**Chromatin-enriched proteins of dark-grown Arabidopsis Col-0 seedlings on jasmonic acid versus mock medium**

Wild-type Arabidopsis thaliana (Col-0) seedlings were grown for five days in darkness on medium with 50 µM jasmonic acid or on medium with the DMSO solvent alone. Proteins were cross-linked to DNA with formaldehyde in the seedling shoots, and the chromatin was enriched by stringent denaturing washes before digestion. Jasmonic acid is a defence and stress hormone that also inhibits hypocotyl elongation in the dark.

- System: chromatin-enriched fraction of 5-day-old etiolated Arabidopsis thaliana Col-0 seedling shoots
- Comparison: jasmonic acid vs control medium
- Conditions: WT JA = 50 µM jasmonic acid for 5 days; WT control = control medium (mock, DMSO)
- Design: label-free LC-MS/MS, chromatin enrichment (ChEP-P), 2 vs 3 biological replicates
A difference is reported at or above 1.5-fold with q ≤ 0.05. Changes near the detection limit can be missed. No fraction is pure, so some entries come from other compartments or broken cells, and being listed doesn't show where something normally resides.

Of 1145 proteins compared, 26 were higher and 5 lower in “WT JA” than in “WT control”.

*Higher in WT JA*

| gene | name | fold |
| --- | --- | --- |
| ARGAH2 | Arginase 2, chloroplastic/mitochondrial | 27x |
| ANN1 | Annexin D1 | 25x |
| JAL35 | Jacalin-related lectin 35 | 22x |
| NMT2 | Phosphoethanolamine N-methyltransferase 2 | 13x |
| ANN4 | Annexin D4 | 13x |
| JAL33 | Jacalin-related lectin 33 | 11x |
| ANN2 | Annexin D2 | 10x |
| DHAR1 | Glutathione S-transferase DHAR1, mitochondrial | 8.7x |
| GSTF9 | Glutathione S-transferase F9 | 6.8x |

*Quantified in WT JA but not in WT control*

| symbol | name | replicates detected |
| --- | --- | --- |
| CORI3 | Cystine lyase CORI3 | 2/2 |
| BGLU21 | Beta-glucosidase 21 | 2/2 |
| JAL41 | Jacalin-related lectin 41 | 2/2 |
| At3g20940 | cytochrome P450, family 705, subfamily A, polypeptide 30 | 2/2 |
| NSP4 | Thiohydroximate-O-sulfate sulfur/sulfate-lyase (nitrile-forming) NSP4 | 2/2 |
| IGMT5 | Indole glucosinolate O-methyltransferase 5 | 2/2 |
| JAL5 | Jacalin-related lectin 5 | 2/2 |
| CYP705A5 | Cytochrome P450 705A5 | 2/2 |
| AT5G26260.1 | TRAF-like family protein | 2/2 |
| MSRB7 | Peptide methionine sulfoxide reductase B7 | 2/2 |
| AOC2 | Allene oxide cyclase 2, chloroplastic | 2/2 |
| MBP1 | Myrosinase-binding protein 1 | 2/2 |
| AAC2/AAC3 | ADP,ATP carrier protein 2, mitochondrial | 2/2 |
| MRSA2 | Peptide methionine sulfoxide reductase A2 | 2/2 |
| SAR1B/SAR1A | Small COPII coat GTPase SAR1B | 2/2 |
| At4g18440 | L-Aspartase-like family protein | 2/2 |
| CYP81D1 | Cytochrome P450 81D1 | 2/2 |

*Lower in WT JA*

| gene | description | fold |
| --- | --- | --- |
| HSP70-15 | Heat shock 70 kDa protein 15 | 8.3x |
| GLO1 | Glycolate oxidase 1 | 7.8x |

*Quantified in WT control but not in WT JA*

| gene or accession | protein name | replicates detected |
| --- | --- | --- |
| SAR1A/SAR1B | Small COPII coat GTPase SAR1A | 3/3 |
| NDPK2 | Nucleoside diphosphate kinase II, chloroplastic | 3/3 |
| AT5G19770.1 | tubulin alpha-3 | 3/3 |

The proteins higher on jasmonate are classic jasmonate-responsive gene products: the jasmonate biosynthesis enzyme AOC2, CORI3, several jacalin-related lectins, myrosinase-binding protein MBP1, and glucosinolate-pathway enzymes such as IGMT5 and NSP4. Most of these are cytoplasmic or vacuolar rather than chromatin proteins. This suggests the enriched fraction still carries abundant cellular proteins whose induction shows through.